## Clostridioides difficile CD630_30990 – Peptidase M20 domain-containing protein 2

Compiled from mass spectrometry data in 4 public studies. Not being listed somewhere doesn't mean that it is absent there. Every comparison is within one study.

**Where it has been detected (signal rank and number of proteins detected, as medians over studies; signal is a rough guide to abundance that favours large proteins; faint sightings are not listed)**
* cultured cells (Clostridioides difficile with Agathobacter rectalis) — #200 of 1700 (1 study)
* cultured cells — #360 of 1600 (3 studies, 240 to 410)

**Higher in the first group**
* co-culture with Agathobacter rectalis vs mono-culture, in Clostridioides difficile 630 grown anaerobically in mGAM medium: 2.2x (n=4)

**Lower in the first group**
* spores vs vegetative cells, in spores of Clostridioides difficile 630 vs vegetative cells of Clostridioides difficile 630 grown in culture: 9.5x (n=3)